## LOC100365438 (Ig-like domain-containing protein) in Rattus norvegicus [A0A8I5ZJM6]

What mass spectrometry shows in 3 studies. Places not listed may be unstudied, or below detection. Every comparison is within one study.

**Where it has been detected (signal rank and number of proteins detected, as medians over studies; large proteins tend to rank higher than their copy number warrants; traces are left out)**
  blood serum  no. 150 of 660 (2 studies, 44 to 260)
  intestinal fluid  no. 240 of 480 (1 study)

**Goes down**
  Walker 256 tumour-bearing vs healthy control, both sedentary [blood serum of adult rats]: 2.4-fold (n=5)
  trained Walker 256 tumour-bearing vs healthy sedentary control [blood serum of adult rats]: 3.3-fold (n=5)